Title: CHLRE_17g713200v5 Uncharacterized protein, Chlamydomonas reinhardtii

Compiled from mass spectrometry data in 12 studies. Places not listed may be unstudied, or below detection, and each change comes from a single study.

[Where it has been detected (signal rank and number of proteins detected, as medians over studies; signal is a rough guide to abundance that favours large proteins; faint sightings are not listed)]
- cultured cells | no. 390 of 2600 (10 studies, middle half 240 to 720)

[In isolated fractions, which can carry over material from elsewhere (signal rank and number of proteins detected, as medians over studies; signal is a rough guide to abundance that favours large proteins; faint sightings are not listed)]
- thylakoids, BN-PAGE gel region | no. 60 of 820 (1 study)
- cultured cells, thylakoids | no. 230 of 2200 (1 study)